== Protein content of untreated human A549 lung adenocarcinoma cells (early time-course baseline) (rows 1–254 of 2032) ==

A549 is a widely used cell line derived from a human lung adenocarcinoma. These cells are the untreated baseline of a short time course with angiotensin-(1-7), a seven-residue peptide of the renin-angiotensin system reported to slow tumour cell growth. The peptides were labelled with isobaric tags before analysis.

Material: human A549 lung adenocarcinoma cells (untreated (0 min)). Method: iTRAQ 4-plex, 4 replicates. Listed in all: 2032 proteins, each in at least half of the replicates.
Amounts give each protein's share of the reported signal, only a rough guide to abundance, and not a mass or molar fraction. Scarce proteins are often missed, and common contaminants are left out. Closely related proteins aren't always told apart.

* PLEC (Plectin)  1.6%
* FLNA (Filamin-A)  1.6%
* MYH9 (Myosin-9)  1.3%
* VIM (Vimentin)  0.89%
* FLNB (Filamin-B)  0.88%
* ANXA2/ANXA2P2 (Annexin A2)  0.84%
* ACTG1 (Actin, cytoplasmic 2)  0.8%
* HSP90AA1 (Heat shock protein HSP 90-alpha)  0.75%
* ACTN4 (Alpha-actinin-4)  0.75%
* PKM (Pyruvate kinase PKM)  0.72%
* AHNAK (Neuroblast differentiation-associated protein AHNAK)  0.71%
* ALDH1A1 (Aldehyde dehydrogenase 1A1)  0.68%
* ENO1 (Alpha-enolase)  0.63%
* HSPA8 (Heat shock cognate 71 kDa protein)  0.63%
* KRT8 (Keratin, type II cytoskeletal 8)  0.57%
* NCL (Nucleolin)  0.55%
* TLN1 (Talin-1)  0.55%
* SPTAN1 (Spectrin alpha chain, non-erythrocytic 1)  0.53%
* TKT (Transketolase)  0.52%
* KRT18 (Keratin, type I cytoskeletal 18)  0.51%
* GAPDH (Glyceraldehyde-3-phosphate dehydrogenase)  0.47%
* VCL (Vinculin)  0.47%
* CLTC (Clathrin heavy chain 1)  0.46%
* LMNA (Prelamin-A/C)  0.45%
* P4HB (Protein disulfide-isomerase)  0.44%
* EEF2 (Elongation factor 2)  0.43%
* EEF1A1P5/EEF1A1 (Putative elongation factor 1-alpha-like 3)  0.43%
* FASN (Fatty acid synthase)  0.43%
* MSN (Moesin)  0.42%
* HSP90B1 (Endoplasmin)  0.41%
* ANXA1 (Annexin A1)  0.41%
* TPM4 (Tropomyosin alpha-4 chain)  0.4%
* VCP (Transitional endoplasmic reticulum ATPase)  0.4%
* HSPD1 (60 kDa heat shock protein, mitochondrial)  0.4%
* TUBB (Tubulin beta chain)  0.4%
* STIP1 (Stress-induced-phosphoprotein 1)  0.4%
* ACLY (ATP-citrate synthase)  0.39%
* ALDOA (Fructose-bisphosphate aldolase A)  0.39%
* HSPA1B/HSPA1A (Heat shock 70 kDa protein 1B)  0.38%
* TPI1 (Triosephosphate isomerase)  0.38%
* H1-4 (Histone H1.4)  0.38%
* HSP90AB1 (Heat shock protein HSP 90-beta)  0.38%
* TUBA1B (Tubulin alpha-1B chain)  0.37%
* HNRNPU (Heterogeneous nuclear ribonucleoprotein U)  0.36%
* PDIA3 (Protein disulfide-isomerase A3)  0.36%
* KRT7 (Keratin, type II cytoskeletal 7)  0.35%
* HSPA5 (Endoplasmic reticulum chaperone BiP)  0.35%
* SPTBN1 (Spectrin beta chain, non-erythrocytic 1)  0.35%
* PGK1 (Phosphoglycerate kinase 1)  0.34%
* HSPA9 (Stress-70 protein, mitochondrial)  0.34%
* HSPA4 (Heat shock 70 kDa protein 4)  0.33%
* G6PD (Glucose-6-phosphate 1-dehydrogenase)  0.33%
* PGD (6-phosphogluconate dehydrogenase, decarboxylating)  0.32%
* AKR1B10 (Aldo-keto reductase family 1 member B10)  0.31%
* HNRNPA2B1 (Heterogeneous nuclear ribonucleoproteins A2/B1)  0.3%
* UGDH (UDP-glucose 6-dehydrogenase)  0.3%
* DYNC1H1 (Cytoplasmic dynein 1 heavy chain 1)  0.29%
* PRKDC (DNA-dependent protein kinase catalytic subunit)  0.29%
* GPI (Glucose-6-phosphate isomerase)  0.29%
* LRPPRC (Leucine-rich PPR motif-containing protein, mitochondrial)  0.28%
* NPM1 (Nucleophosmin)  0.28%
* UBA1 (Ubiquitin-like modifier-activating enzyme 1)  0.27%
* TPM1 (Tropomyosin alpha-1 chain)  0.27%
* EZR (Ezrin)  0.27%
* CFL1 (Cofilin-1)  0.27%
* ITGB1 (Integrin beta-1)  0.27%
* H4C1 (Histone H4)  0.26%
* HNRNPA1/HNRNPA1L2 (Heterogeneous nuclear ribonucleoprotein A1)  0.26%
* ALDH3A1 (Aldehyde dehydrogenase, dimeric NADP-preferring)  0.26%
* PPIA (Peptidyl-prolyl cis-trans isomerase A)  0.26%
* MDH2 (Malate dehydrogenase, mitochondrial)  0.26%
* PRDX1 (Peroxiredoxin-1)  0.26%
* HNRNPM (Heterogeneous nuclear ribonucleoprotein M)  0.26%
* LDHA (L-lactate dehydrogenase A chain)  0.25%
* YWHAZ (14-3-3 protein zeta/delta)  0.25%
* RPL7A (Large ribosomal subunit protein eL8)  0.25%
* IQGAP1 (Ras GTPase-activating-like protein IQGAP1)  0.24%
* MTHFD1 (C-1-tetrahydrofolate synthase, cytoplasmic)  0.24%
* H2BC14/H2BC15/H2BC9/… (Histone H2B type 1-M)  0.24%
* AKR1C2 (Aldo-keto reductase family 1 member C2)  0.24%
* TGM2 (Protein-glutamine gamma-glutamyltransferase 2)  0.24%
* PDIA4 (Protein disulfide-isomerase A4)  0.23%
* AKR1B1 (Aldo-keto reductase family 1 member B1)  0.23%
* CALR (Calreticulin)  0.23%
* RAN (GTP-binding nuclear protein Ran)  0.23%
* RPL6 (Large ribosomal subunit protein eL6)  0.23%
* HNRNPK (Heterogeneous nuclear ribonucleoprotein K)  0.22%
* XRCC6 (X-ray repair cross-complementing protein 6)  0.22%
* RPL4 (Large ribosomal subunit protein uL4)  0.22%
* MYOF (Myoferlin)  0.22%
* TMSB4X (Thymosin beta-4)  0.22%
* TALDO1 (Transaldolase)  0.21%
* PFN1 (Profilin-1)  0.21%
* LASP1 (LIM and SH3 domain protein 1)  0.21%
* DHX9 (ATP-dependent RNA helicase A)  0.2%
* LDHB (L-lactate dehydrogenase B chain)  0.2%
* SND1 (Staphylococcal nuclease domain-containing protein 1)  0.2%
* ATP5F1A (ATP synthase F(1) complex subunit alpha, mitochondrial)  0.2%
* RPL13 (Large ribosomal subunit protein eL13)  0.19%
* CANX (Calnexin)  0.19%
* LMNB1 (Lamin-B1)  0.19%
* RBMX/RBMXL1 (RNA-binding motif protein, X chromosome)  0.19%
* ANXA5 (Annexin A5)  0.18%
* CCT2 (T-complex protein 1 subunit beta)  0.18%
* NME2 (Nucleoside diphosphate kinase B)  0.18%
* RPS3A (Small ribosomal subunit protein eS1)  0.18%
* NQO1 (NAD(P)H dehydrogenase [quinone] 1)  0.18%
* AHCY (Adenosylhomocysteinase)  0.18%
* PDCD6IP (Programmed cell death 6-interacting protein)  0.18%
* HNRNPL (Heterogeneous nuclear ribonucleoprotein L)  0.17%
* HSPH1 (Heat shock protein 105 kDa)  0.17%
* HMGB1/HMGB1P1 (High mobility group protein B1)  0.17%
* SERBP1 (SERPINE1 mRNA-binding protein 1)  0.17%
* EEF1G (Elongation factor 1-gamma)  0.17%
* RPS19 (Small ribosomal subunit protein eS19)  0.17%
* RPS3 (Small ribosomal subunit protein uS3)  0.17%
* PPIB (Peptidyl-prolyl cis-trans isomerase B)  0.17%
* PLS3 (Plastin-3)  0.17%
* MAP4 (Microtubule-associated protein 4)  0.17%
* PABPC1/PABPC3 (Polyadenylate-binding protein 1)  0.17%
* RPS5 (Small ribosomal subunit protein uS7)  0.17%
* TUFM (Elongation factor Tu, mitochondrial)  0.17%
* CCT8 (T-complex protein 1 subunit theta)  0.17%
* CTTN (Src substrate cortactin)  0.16%
* CCT4 (T-complex protein 1 subunit delta)  0.16%
* RPS8 (Small ribosomal subunit protein eS8)  0.16%
* TCP1 (T-complex protein 1 subunit alpha)  0.16%
* IMMT (MICOS complex subunit MIC60)  0.16%
* AARS1 (Alanine--tRNA ligase, cytoplasmic)  0.16%
* DDX5 (Probable ATP-dependent RNA helicase DDX5)  0.16%
* ACTN1 (Alpha-actinin-1)  0.16%
* MATR3 (Matrin-3)  0.16%
* CKAP4 (Cytoskeleton-associated protein 4)  0.15%
* SYNCRIP (Heterogeneous nuclear ribonucleoprotein Q)  0.15%
* PA2G4 (Proliferation-associated protein 2G4)  0.15%
* PFKP (ATP-dependent 6-phosphofructokinase, platelet type)  0.15%
* EIF3A (Eukaryotic translation initiation factor 3 subunit A)  0.15%
* TMSB10 (Thymosin beta-10)  0.15%
* RPL23A (Large ribosomal subunit protein uL23)  0.15%
* FSCN1 (Fascin)  0.15%
* NOLC1 (Nucleolar and coiled-body phosphoprotein 1)  0.15%
* TAGLN2 (Transgelin-2)  0.15%
* KHSRP (Far upstream element-binding protein 2)  0.15%
* XRCC5 (X-ray repair cross-complementing protein 5)  0.14%
* PHB2 (Prohibitin-2)  0.14%
* HSPB1 (Heat shock protein beta-1)  0.14%
* RACK1 (Small ribosomal subunit protein RACK1)  0.14%
* TXN (Thioredoxin)  0.14%
* EPRS1 (Bifunctional glutamate/proline--tRNA ligase)  0.14%
* KPNB1 (Importin subunit beta-1)  0.14%
* RRBP1 (Ribosome-binding protein 1)  0.14%
* CCT7 (T-complex protein 1 subunit eta)  0.14%
* STMN1 (Stathmin)  0.14%
* RPL7 (Large ribosomal subunit protein uL30)  0.14%
* APEX1 (DNA repair nuclease/redox regulator APEX1)  0.14%
* LGALS1 (Galectin-1)  0.14%
* MAP1B (Microtubule-associated protein 1B)  0.14%
* CCT3 (T-complex protein 1 subunit gamma)  0.13%
* H2AX (Histone H2AX)  0.13%
* S100A11 (Protein S100-A11)  0.13%
* GOT2 (Aspartate aminotransferase, mitochondrial)  0.13%
* COTL1 (Coactosin-like protein)  0.13%
* CSE1L (Exportin-2)  0.13%
* RPL3 (Large ribosomal subunit protein uL3)  0.13%
* S100A4 (Protein S100-A4)  0.13%
* RPS7 (Small ribosomal subunit protein eS7)  0.13%
* RPS4X (Small ribosomal subunit protein eS4, X isoform)  0.13%
* WDR1 (WD repeat-containing protein 1)  0.13%
* RNH1 (Ribonuclease inhibitor)  0.13%
* ANXA4 (Annexin A4)  0.13%
* RPN1 (Dolichyl-diphosphooligosaccharide--protein glycosyltransferase subunit 1)  0.13%
* MDH1 (Malate dehydrogenase, cytoplasmic)  0.13%
* NPEPPS (Puromycin-sensitive aminopeptidase)  0.13%
* ETFA (Electron transfer flavoprotein subunit alpha, mitochondrial)  0.13%
* HSPE1 (10 kDa heat shock protein, mitochondrial)  0.13%
* ECH1 (Delta(3,5)-Delta(2,4)-dienoyl-CoA isomerase, mitochondrial)  0.13%
* SFPQ (Splicing factor, proline- and glutamine-rich)  0.13%
* HNRNPC/HNRNPCL4/HNRNPCL1/… (Heterogeneous nuclear ribonucleoproteins C1/C2)  0.13%
* PDIA6 (Protein disulfide-isomerase A6)  0.13%
* YWHAQ (14-3-3 protein theta)  0.12%
* SLC25A5 (ADP/ATP translocase 2)  0.12%
* DSTN (Destrin)  0.12%
* PARP1 (Poly [ADP-ribose] polymerase 1)  0.12%
* PHB1 (Prohibitin 1)  0.12%
* RPL5 (Large ribosomal subunit protein uL18)  0.12%
* MAT2A (S-adenosylmethionine synthase isoform type-2)  0.12%
* CORO1C (Coronin-1C)  0.12%
* GDI2 (Rab GDP dissociation inhibitor beta)  0.12%
* EIF5A/EIF5AL1 (Eukaryotic translation initiation factor 5A-1)  0.12%
* RPL12 (Large ribosomal subunit protein uL11)  0.12%
* YWHAE (14-3-3 protein epsilon)  0.12%
* FUBP1 (Far upstream element-binding protein 1)  0.12%
* RPS6 (Small ribosomal subunit protein eS6)  0.12%
* SLC3A2 (Amino acid transporter heavy chain SLC3A2)  0.12%
* DDX3X/DDX3Y (ATP-dependent RNA helicase DDX3X)  0.12%
* RPS11 (Small ribosomal subunit protein uS17)  0.12%
* RPL35 (Large ribosomal subunit protein uL29)  0.12%
* CCT5 (T-complex protein 1 subunit epsilon)  0.11%
* KTN1 (Kinectin)  0.11%
* RPL28 (Large ribosomal subunit protein eL28)  0.11%
* VDAC1 (Non-selective voltage-gated ion channel VDAC1)  0.11%
* HADHA (Trifunctional enzyme subunit alpha, mitochondrial)  0.11%
* RPL26 (Large ribosomal subunit protein uL24)  0.11%
* FKBP4 (Peptidyl-prolyl cis-trans isomerase FKBP4)  0.11%
* NUMA1 (Nuclear mitotic apparatus protein 1)  0.11%
* ANP32A (Acidic leucine-rich nuclear phosphoprotein 32 family member A)  0.11%
* PARK7 (Parkinson disease protein 7)  0.11%
* IMPDH2 (Inosine-5'-monophosphate dehydrogenase 2)  0.11%
* ATP2A2 (Sarcoplasmic/endoplasmic reticulum calcium ATPase 2)  0.11%
* PTBP1 (Polypyrimidine tract-binding protein 1)  0.11%
* RPS13 (Small ribosomal subunit protein uS15)  0.11%
* PYGB (Glycogen phosphorylase, brain form)  0.11%
* RSL1D1 (Ribosomal L1 domain-containing protein 1)  0.11%
* PPP2R1A (Serine/threonine-protein phosphatase 2A 65 kDa regulatory subunit A alpha isoform)  0.11%
* HNRNPR (Heterogeneous nuclear ribonucleoprotein R)  0.11%
* PSAP (Prosaposin)  0.11%
* RPS12 (Small ribosomal subunit protein eS12)  0.11%
* ACO1 (Cytoplasmic aconitate hydratase)  0.11%
* PSME1 (Proteasome activator complex subunit 1)  0.11%
* H3-3A (Histone H3.3)  0.11%
* NAP1L1 (Nucleosome assembly protein 1-like 1)  0.11%
* RARS1 (Arginine--tRNA ligase, cytoplasmic)  0.11%
* CALM3/CALM2/CALM1 (Calmodulin-3)  0.11%
* PSMD2 (26S proteasome non-ATPase regulatory subunit 2)  0.11%
* PAICS (Bifunctional phosphoribosylaminoimidazole carboxylase/phosphoribosylaminoimidazole succinocarboxamide synthetase)  0.11%
* HNRNPH1 (Heterogeneous nuclear ribonucleoprotein H)  0.11%
* MVP (Major vault protein)  0.11%
* RPLP2 (Large ribosomal subunit protein P2)  0.11%
* FKBP3 (Peptidyl-prolyl cis-trans isomerase FKBP3)  0.11%
* UCHL1 (Ubiquitin carboxyl-terminal hydrolase isozyme L1)  0.1%
* HNRNPD (Heterogeneous nuclear ribonucleoprotein D0)  0.1%
* EIF4A3 (Eukaryotic initiation factor 4A-III)  0.1%
* SUPT16H (FACT complex subunit SPT16)  0.1%
* SRSF1 (Serine/arginine-rich splicing factor 1)  0.1%
* LRRC59 (Leucine-rich repeat-containing protein 59)  0.1%
* KIF5B (Kinesin-1 heavy chain)  0.1%
* PCBP1 (Poly(rC)-binding protein 1)  0.1%
* RPL15 (Large ribosomal subunit protein eL15)  0.1%
* RPS18 (Small ribosomal subunit protein uS13)  0.098%
* ANXA6 (Annexin A6)  0.098%
* PDCD5 (Programmed cell death protein 5)  0.098%
* CLTA (Clathrin light chain A)  0.098%
* S100A6 (Protein S100-A6)  0.097%
* AP2B1 (AP-2 complex subunit beta)  0.097%
* CALD1 (Caldesmon)  0.097%
* RPL17 (Large ribosomal subunit protein uL22)  0.096%
* MYH10 (Myosin-10)  0.096%
* RPSA/RPSA2 (Small ribosomal subunit protein uS2)  0.096%
* GCN1 (Stalled ribosome sensor GCN1)  0.096%
* PSME2 (Proteasome activator complex subunit 2)  0.096%
* YWHAG (14-3-3 protein gamma)  0.096%
* DDX21 (Nucleolar RNA helicase 2)  0.095%
* ASPH (Aspartyl/asparaginyl beta-hydroxylase)  0.095%
* PCNA (Proliferating cell nuclear antigen)  0.094%

Large cytoskeletal and cell-adhesion proteins such as plectin, filamin A and non-muscle myosin-9, together with vimentin, rank highest, alongside glycolytic enzymes and chaperones. Aldehyde dehydrogenase 1A1 sits among the top dozen, in line with its known high expression in A549 cells. Reporter-ion intensities summed over peptides tend to favour very large proteins.